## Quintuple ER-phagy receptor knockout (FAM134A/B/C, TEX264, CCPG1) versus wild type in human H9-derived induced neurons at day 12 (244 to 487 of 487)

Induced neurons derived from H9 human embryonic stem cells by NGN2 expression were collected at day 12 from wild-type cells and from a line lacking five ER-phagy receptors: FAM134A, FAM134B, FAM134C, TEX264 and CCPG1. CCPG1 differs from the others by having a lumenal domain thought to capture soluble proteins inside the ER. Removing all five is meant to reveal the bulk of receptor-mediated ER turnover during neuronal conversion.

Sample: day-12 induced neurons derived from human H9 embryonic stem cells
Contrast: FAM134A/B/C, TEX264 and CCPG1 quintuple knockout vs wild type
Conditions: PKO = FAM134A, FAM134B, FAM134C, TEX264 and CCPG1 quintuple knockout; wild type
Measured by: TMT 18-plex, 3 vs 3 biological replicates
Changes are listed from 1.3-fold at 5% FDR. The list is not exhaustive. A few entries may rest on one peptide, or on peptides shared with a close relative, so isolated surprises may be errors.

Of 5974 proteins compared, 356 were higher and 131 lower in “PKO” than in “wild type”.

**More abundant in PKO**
PDK1 ([Pyruvate dehydrogenase (acetyl-transferring)] kinase isozyme 1, mitochondrial) [Q15118]: 1.6×; VAPB (Vesicle-associated membrane protein-associated protein B/C) [O95292]: 1.6×; GNG2 (Guanine nucleotide-binding protein G(I)/G(S)/G(O) subunit gamma-2) [P59768]: 1.6×; ANP32E (Acidic leucine-rich nuclear phosphoprotein 32 family member E) [Q9BTT0]: 1.5×; CBX1 (Chromobox protein homolog 1) [P83916]: 1.5×; ATAD2 (ATPase family AAA domain-containing protein 2) [Q6PL18]: 1.5×; RPLP0 (Large ribosomal subunit protein uL10) [P05388]: 1.5×; NPC1 (NPC intracellular cholesterol transporter 1) [O15118]: 1.5×; ALDH9A1 (4-trimethylaminobutyraldehyde dehydrogenase) [P49189]: 1.5×; ANXA11 (Annexin A11) [P50995]: 1.5×; P4HA1 (Prolyl 4-hydroxylase subunit alpha-1) [P13674]: 1.5×; AURKB (Aurora kinase B) [Q96GD4]: 1.5×; HDAC3 (Histone deacetylase 3) [O15379]: 1.5×; P4HA2 (Prolyl 4-hydroxylase subunit alpha-2) [O15460]: 1.5×; CRTAP (Cartilage-associated protein) [O75718]: 1.5×; UQCRH (Cytochrome b-c1 complex subunit 6, mitochondrial) [P07919]: 1.5×; UHRF1 (E3 ubiquitin-protein ligase UHRF1) [Q96T88]: 1.5×; TP53 (Cellular tumor antigen p53) [P04637]: 1.5×; MORF4L2 (Mortality factor 4-like protein 2) [Q15014]: 1.5×; ADAM9 (Disintegrin and metalloproteinase domain-containing protein 9) [Q13443]: 1.5×; ANXA4 (Annexin A4) [P09525]: 1.5×; RABL3 (Rab-like protein 3) [Q5HYI8]: 1.5×; MRPL23 (Large ribosomal subunit protein uL23m) [Q16540]: 1.5×; KIF2C (Kinesin-like protein KIF2C) [Q99661]: 1.5×; CCDC47 (PAT complex subunit CCDC47) [Q96A33]: 1.5×; SRSF9 (Serine/arginine-rich splicing factor 9) [Q13242]: 1.5×; PLOD3 (Multifunctional procollagen lysine hydroxylase and glycosyltransferase LH3) [O60568]: 1.5×.
PSMA6 (Proteasome subunit alpha type-6) [P60900]: 1.5×; XIAP (E3 ubiquitin-protein ligase XIAP) [P98170]: 1.5×; SPON2 (Spondin-2) [Q9BUD6]: 1.5×; PHF1 (PHD finger protein 1) [O43189]: 1.5×; SERPING1 (Plasma protease C1 inhibitor) [P05155]: 1.5×; INCENP (Inner centromere protein) [Q9NQS7]: 1.5×; EXTL3 (Exostosin-like 3) [O43909]: 1.5×; ZFP91 (E3 ubiquitin-protein ligase ZFP91) [Q96JP5]: 1.5×; H3C1 (Histone H3.1) [P68431]: 1.5×; CTSB (Cathepsin B) [P07858]: 1.5×; SH3BGRL2 (SH3 domain-binding glutamic acid-rich-like protein 2) [Q9UJC5]: 1.5×; HLA-C (HLA class I histocompatibility antigen, C alpha chain) [P10321]: 1.5×; WDR77 (Methylosome protein WDR77) [Q9BQA1]: 1.5×; FADS1 (Acyl-CoA (8-3)-desaturase) [O60427]: 1.5×; RFTN1 (Raftlin) [Q14699]: 1.5×; PRPF19 (Pre-mRNA-processing factor 19) [Q9UMS4]: 1.5×; GAMT (Guanidinoacetate N-methyltransferase) [Q14353]: 1.5×; ATP5F1C (ATP synthase F(1) complex subunit gamma, mitochondrial) [P36542]: 1.5×; KIF20B (Kinesin-like protein KIF20B) [Q96Q89]: 1.5×; CNPY3 (Protein canopy homolog 3) [Q9BT09]: 1.5×; DHX30 (ATP-dependent RNA helicase DHX30) [Q7L2E3]: 1.5×; UGGT2 (UDP-glucose:glycoprotein glucosyltransferase 2) [Q9NYU1]: 1.5×; SEMA7A (Semaphorin-7A) [O75326]: 1.5×; UBE2M (NEDD8-conjugating enzyme Ubc12) [P61081]: 1.5×; TBL1X (F-box-like/WD repeat-containing protein TBL1X) [O60907]: 1.5×; GLUL (Glutamine synthetase) [P15104]: 1.5×; BABAM1 (BRISC and BRCA1-A complex member 1) [Q9NWV8]: 1.5×.
SERPINH1 (Serpin H1) [P50454]: 1.5×; PURA (Transcriptional activator protein Pur-alpha) [Q00577]: 1.5×; NIP7 (60S ribosome subunit biogenesis protein NIP7 homolog) [Q9Y221]: 1.5×; TOMM40 (Mitochondrial import receptor subunit TOM40 homolog) [O96008]: 1.5×; GPX8 (Probable glutathione peroxidase 8) [Q8TED1]: 1.5×; VKORC1 (Vitamin K epoxide reductase complex subunit 1) [Q9BQB6]: 1.5×; DDX39A (ATP-dependent RNA helicase DDX39A) [O00148]: 1.5×; SHROOM2 (Protein Shroom2) [Q13796]: 1.5×; IDH2 (Isocitrate dehydrogenase [NADP], mitochondrial) [P48735]: 1.5×; PDIA5 (Protein disulfide-isomerase A5) [Q14554]: 1.5×; C18orf32 (UPF0729 protein C18orf32) [Q8TCD1]: 1.4×; NDUFA2 (NADH dehydrogenase [ubiquinone] 1 alpha subcomplex subunit 2) [O43678]: 1.4×; INTS8 (Integrator complex subunit 8) [Q75QN2]: 1.4×; KIF14 (Kinesin-like protein KIF14) [Q15058]: 1.4×; PDXP (Chronophin) [Q96GD0]: 1.4×; H1-2 (Histone H1.2) [P16403]: 1.4×; FAH (Fumarylacetoacetase) [P16930]: 1.4×; MRPS26 (Small ribosomal subunit protein mS26) [Q9BYN8]: 1.4×; MFGE8 (Lactadherin) [Q08431]: 1.4×; GSK3A (Glycogen synthase kinase-3 alpha) [P49840]: 1.4×; CST3 (Cystatin-C) [P01034]: 1.4×; P3H1 (Prolyl 3-hydroxylase 1) [Q32P28]: 1.4×; LDAH (Lipid droplet-associated hydrolase) [Q9H6V9]: 1.4×; DCK (Deoxycytidine kinase) [P27707]: 1.4×; LCMT1 (Leucine carboxyl methyltransferase 1) [Q9UIC8]: 1.4×; BSCL2 (Seipin) [Q96G97]: 1.4×; NCS1 (Neuronal calcium sensor 1) [P62166]: 1.4×.
TIMP2 (Metalloproteinase inhibitor 2) [P16035]: 1.4×; FBLN1 (Fibulin-1) [P23142]: 1.4×; PRKAR1A (cAMP-dependent protein kinase type I-alpha regulatory subunit) [P10644]: 1.4×; DHFR (Dihydrofolate reductase) [P00374]: 1.4×; SPATS2L (SPATS2-like protein) [Q9NUQ6]: 1.4×; AK4 (Adenylate kinase 4, mitochondrial) [P27144]: 1.4×; APOE (Apolipoprotein E) [P02649]: 1.4×; POFUT1 (GDP-fucose protein O-fucosyltransferase 1) [Q9H488]: 1.4×; KIF22 (Kinesin-like protein KIF22) [Q14807]: 1.4×; SPRYD4 (SPRY domain-containing protein 4) [Q8WW59]: 1.4×; SULF2 (Extracellular sulfatase Sulf-2) [Q8IWU5]: 1.4×; NDUFS8 (NADH dehydrogenase [ubiquinone] iron-sulfur protein 8, mitochondrial) [O00217]: 1.4×; ATP1B1 (Sodium/potassium-transporting ATPase subunit beta-1) [P05026]: 1.4×; GALNT14 (Polypeptide N-acetylgalactosaminyltransferase 14) [Q96FL9]: 1.4×; H1-4 (Histone H1.4) [P10412]: 1.4×; VMA22 (Vacuolar ATPase assembly protein VMA22) [Q96NT0]: 1.4×; NPTN (Neuroplastin) [Q9Y639]: 1.4×; TYMS (Thymidylate synthase) [P04818]: 1.4×; TXNDC15 (Thioredoxin domain-containing protein 15) [Q96J42]: 1.4×; SULF1 (Extracellular sulfatase Sulf-1) [Q8IWU6]: 1.4×; CTPS1 (CTP synthase 1) [P17812]: 1.4×; RNH1 (Ribonuclease inhibitor) [P13489]: 1.4×; ACAD9 (Complex I assembly factor ACAD9, mitochondrial) [Q9H845]: 1.4×; GALNT17 (Polypeptide N-acetylgalactosaminyltransferase 17) [Q6IS24]: 1.4×; PYCR2 (Pyrroline-5-carboxylate reductase 2) [Q96C36]: 1.4×; POLR1G (DNA-directed RNA polymerase I subunit RPA34) [O15446]: 1.4×; RHOT1 (Mitochondrial Rho GTPase 1) [Q8IXI2]: 1.4×.
ZC3H7A (Zinc finger CCCH domain-containing protein 7A) [Q8IWR0]: 1.4×; KCTD8 (BTB/POZ domain-containing protein KCTD8) [Q6ZWB6]: 1.4×; CHAF1B (Chromatin assembly factor 1 subunit B) [Q13112]: 1.4×; DHRS7 (Dehydrogenase/reductase SDR family member 7) [Q9Y394]: 1.4×; HELLS (Lymphoid-specific helicase) [Q9NRZ9]: 1.4×; EIF4H (Eukaryotic translation initiation factor 4H) [Q15056]: 1.4×; ABCD2 (ATP-binding cassette sub-family D member 2) [Q9UBJ2]: 1.4×; COLGALT2 (Procollagen galactosyltransferase 2) [Q8IYK4]: 1.4×; BRI3BP (BRI3-binding protein) [Q8WY22]: 1.4×; SMS (Spermine synthase) [P52788]: 1.4×; LYPLA2 (Acyl-protein thioesterase 2) [O95372]: 1.4×; NDC80 (Kinetochore protein NDC80 homolog) [O14777]: 1.4×; ATP2A1 (Sarcoplasmic/endoplasmic reticulum calcium ATPase 1) [O14983]: 1.4×; SMC1A (Structural maintenance of chromosomes protein 1A) [Q14683]: 1.4×; EMC3 (ER membrane protein complex subunit 3) [Q9P0I2]: 1.4×; RBBP4 (Histone-binding protein RBBP4) [Q09028]: 1.4×; WDR74 (WD repeat-containing protein 74) [Q6RFH5]: 1.4×; POGLUT2 (Protein O-glucosyltransferase 2) [Q6UW63]: 1.4×; SNIP1 (Smad nuclear-interacting protein 1) [Q8TAD8]: 1.4×; RACGAP1 (Rac GTPase-activating protein 1) [Q9H0H5]: 1.4×; POGLUT3 (Protein O-glucosyltransferase 3) [Q7Z4H8]: 1.4×; STOM (Stomatin) [P27105]: 1.4×; CIT (Citron Rho-interacting kinase) [O14578]: 1.4×; ATP2A3 (Sarcoplasmic/endoplasmic reticulum calcium ATPase 3) [Q93084]: 1.4×; ZNF512 (Zinc finger protein 512) [Q96ME7]: 1.4×; FKBP4 (Peptidyl-prolyl cis-trans isomerase FKBP4) [Q02790]: 1.4×; RHOB (Rho-related GTP-binding protein RhoB) [P62745]: 1.4×.
GANAB (Neutral alpha-glucosidase AB) [Q14697]: 1.4×; RNASEH2A (Ribonuclease H2 subunit A) [O75792]: 1.4×; IDH3B (Isocitrate dehydrogenase [NAD] subunit beta, mitochondrial) [O43837]: 1.4×; TMEM109 (Voltage-gated monoatomic cation channel TMEM109) [Q9BVC6]: 1.4×; GPC1 (Glypican-1) [P35052]: 1.4×; ALDH6A1 (Methylmalonate-semialdehyde/malonate-semialdehyde dehydrogenase [acylating], mitochondrial) [Q02252]: 1.4×; SNRNP40 (U5 small nuclear ribonucleoprotein 40 kDa protein) [Q96DI7]: 1.4×; MFF (Mitochondrial fission factor) [Q9GZY8]: 1.4×; TMEM205 (Transmembrane protein 205) [Q6UW68]: 1.4×; H1-3 (Histone H1.3) [P16402]: 1.4×; GLG1 (Golgi apparatus protein 1) [Q92896]: 1.4×; ERGIC1 (Endoplasmic reticulum-Golgi intermediate compartment protein 1) [Q969X5]: 1.4×; BLM (RecQ-like DNA helicase BLM) [P54132]: 1.4×; SDF2L1 (Stromal cell-derived factor 2-like protein 1) [Q9HCN8]: 1.4×; ZC3H11A (Zinc finger CCCH domain-containing protein 11A) [O75152]: 1.4×; MRPL17 (Large ribosomal subunit protein bL17m) [Q9NRX2]: 1.4×; NUTF2 (Nuclear transport factor 2) [P61970]: 1.4×; UNC45B (Protein unc-45 homolog B) [Q8IWX7]: 1.4×; GFM2 (Ribosome-releasing factor 2, mitochondrial) [Q969S9]: 1.4×; MMP2 (72 kDa type IV collagenase) [P08253]: 1.4×; SORBS2 (Sorbin and SH3 domain-containing protein 2) [O94875]: 1.4×; CAPZA1 (F-actin-capping protein subunit alpha-1) [P52907]: 1.4×; IKBIP (Inhibitor of nuclear factor kappa-B kinase-interacting protein) [Q70UQ0]: 1.4×; CRISPLD1 (Cysteine-rich secretory protein LCCL domain-containing 1) [Q9H336]: 1.4×; THOC6 (THO complex subunit 6) [Q86W42]: 1.4×; C6orf47 (Uncharacterized protein C6orf47) [O95873]: 1.4×; OXCT1 (Succinyl-CoA:3-ketoacid coenzyme A transferase 1, mitochondrial) [P55809]: 1.4×.
ERCC1 (DNA excision repair protein ERCC-1) [P07992]: 1.4×; ERLIN1 (Erlin-1) [O75477]: 1.4×; MKI67 (Proliferation marker protein Ki-67) [P46013]: 1.4×; HS2ST1 (Heparan sulfate 2-O-sulfotransferase 1) [Q7LGA3]: 1.4×; MTA3 (Metastasis-associated protein MTA3) [Q9BTC8]: 1.3×; PLOD1 (Procollagen-lysine,2-oxoglutarate 5-dioxygenase 1) [Q02809]: 1.3×; FAT1 (Protocadherin Fat 1) [Q14517]: 1.3×; SPCS3 (Signal peptidase complex subunit 3) [P61009]: 1.3×; FKBP10 (Peptidyl-prolyl cis-trans isomerase FKBP10) [Q96AY3]: 1.3×; PBXIP1 (Pre-B-cell leukemia transcription factor-interacting protein 1) [Q96AQ6]: 1.3×; QRSL1 (Glutamyl-tRNA(Gln) amidotransferase subunit A, mitochondrial) [Q9H0R6]: 1.3×; CHEK1 (Serine/threonine-protein kinase Chk1) [O14757]: 1.3×; SLFN5 (Schlafen family member 5) [Q08AF3]: 1.3×; SYVN1 (E3 ubiquitin-protein ligase synoviolin) [Q86TM6]: 1.3×; CILP2 (Cartilage intermediate layer protein 2) [Q8IUL8]: 1.3×; MT-CO2 (Cytochrome c oxidase subunit 2) [P00403]: 1.3×; DPM1 (Dolichol-phosphate mannosyltransferase subunit 1) [O60762]: 1.3×; ERLIN2 (Erlin-2) [O94905]: 1.3×; TNC (Tenascin) [P24821]: 1.3×; DCAF13 (DDB1- and CUL4-associated factor 13) [Q9NV06]: 1.3×; CHLSN (Protein cholesin) [Q9BRJ6]: 1.3×; EMC4 (ER membrane protein complex subunit 4) [Q5J8M3]: 1.3×; M6PR (Cation-dependent mannose-6-phosphate receptor) [P20645]: 1.3×; ENDOD1 (Endonuclease domain-containing 1 protein) [O94919]: 1.3×; SPCS1 (Signal peptidase complex subunit 1) [Q9Y6A9]: 1.3×; FAF2 (FAS-associated factor 2) [Q96CS3]: 1.3×; PLCB4 (1-phosphatidylinositol 4,5-bisphosphate phosphodiesterase beta-4) [Q15147]: 1.3×.
EDIL3 (EGF-like repeat and discoidin I-like domain-containing protein 3) [O43854]: 1.3×; TRIM28 (Transcription intermediary factor 1-beta) [Q13263]: 1.3×; ALG1 (Chitobiosyldiphosphodolichol beta-mannosyltransferase) [Q9BT22]: 1.3×; EMB (Embigin) [Q6PCB8]: 1.3×; RER1 (Protein RER1) [O15258]: 1.3×; P4HB (Protein disulfide-isomerase) [P07237]: 1.3×; SLC12A4 (Solute carrier family 12 member 4) [Q9UP95]: 1.3×; SLC26A6 (Solute carrier family 26 member 6) [Q9BXS9]: 1.3×; CHST14 (Carbohydrate sulfotransferase 14) [Q8NCH0]: 1.3×; SMARCC1 (SWI/SNF complex subunit SMARCC1) [Q92922]: 1.3×; MRPL13 (Large ribosomal subunit protein uL13m) [Q9BYD1]: 1.3×; PTPRZ1 (Receptor-type tyrosine-protein phosphatase zeta) [P23471]: 1.3×; ARSD (Arylsulfatase D) [P51689]: 1.3×; DLGAP5 (Disks large-associated protein 5) [Q15398]: 1.3×; SEC11A (Signal peptidase complex catalytic subunit SEC11A) [P67812]: 1.3×; MESD (LRP chaperone MESD) [Q14696]: 1.3×; TRIM59-IFT80 (Tripartite motif-containing protein 59) [H3BRJ5]: 1.3×; HSPA9 (Stress-70 protein, mitochondrial) [P38646]: 1.3×; KIF16B (Kinesin-like protein KIF16B) [Q96L93]: 1.3×; LMAN1 (Protein ERGIC-53) [P49257]: 1.3×; KIF4A (Chromosome-associated kinesin KIF4A) [O95239]: 1.3×; DCAF8 (DDB1- and CUL4-associated factor 8) [Q5TAQ9]: 1.3×; ALG9 (Alpha-1,2-mannosyltransferase ALG9) [Q9H6U8]: 1.3×; PGRMC1 (Membrane-associated progesterone receptor component 1) [O00264]: 1.3×; FSTL1 (Follistatin-related protein 1) [Q12841]: 1.3×; WDR12 (Ribosome biogenesis protein WDR12) [Q9GZL7]: 1.3×; NSL1 (Kinetochore-associated protein NSL1 homolog) [Q96IY1]: 1.3×.
SUSD2 (Sushi domain-containing protein 2) [Q9UGT4]: 1.3×; SPC24 (Kinetochore protein Spc24) [Q8NBT2]: 1.3×; PDIA6 (Protein disulfide-isomerase A6) [Q15084]: 1.3×; ABCD1 (ATP-binding cassette sub-family D member 1) [P33897]: 1.3×; ODR4 (Protein odr-4 homolog) [Q5SWX8]: 1.3×; MTG1 (Mitochondrial ribosome-associated GTPase 1) [Q9BT17]: 1.3×; EMC8 (ER membrane protein complex subunit 8) [O43402]: 1.3×; SPAG5 (Sperm-associated antigen 5) [Q96R06]: 1.3×; PHF10 (PHD finger protein 10) [Q8WUB8]: 1.3×; CDK1 (Cyclin-dependent kinase 1) [P06493]: 1.3×; MPHOSPH10 (U3 small nucleolar ribonucleoprotein protein MPP10) [O00566]: 1.3×; PLOD2 (Procollagen-lysine,2-oxoglutarate 5-dioxygenase 2) [O00469]: 1.3×; CTBP2 (C-terminal-binding protein 2) [P56545]: 1.3×; RNF170 (E3 ubiquitin-protein ligase RNF170) [Q96K19]: 1.3×; ERP44 (Endoplasmic reticulum resident protein 44) [Q9BS26]: 1.3×; NAGA (Alpha-N-acetylgalactosaminidase) [P17050]: 1.3×; CHID1 (Chitinase domain-containing protein 1) [Q9BWS9]: 1.3×; ACTN3 (Alpha-actinin-3) [Q08043]: 1.3×.

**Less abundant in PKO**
PGM2L1 (Glucose 1,6-bisphosphate synthase) [Q6PCE3]: 1.3×; MCRIP1 (Mapk-regulated corepressor-interacting protein 1) [C9JLW8]: 1.3×; GAN (Gigaxonin) [Q9H2C0]: 1.3×; ANP32A (Acidic leucine-rich nuclear phosphoprotein 32 family member A) [P39687]: 1.3×; VAV3 (Guanine nucleotide exchange factor VAV3) [Q9UKW4]: 1.3×; MAP2 (Microtubule-associated protein 2) [P11137]: 1.3×; FLYWCH2 (FLYWCH family member 2) [Q96CP2]: 1.3×; NEDD8-MDP1 (E9PL57_HUMAN Protein NEDD8-MDP1) [E9PL57]: 1.3×; PEX19 (Peroxisomal biogenesis factor 19) [P40855]: 1.3×; COTL1 (Coactosin-like protein) [Q14019]: 1.3×.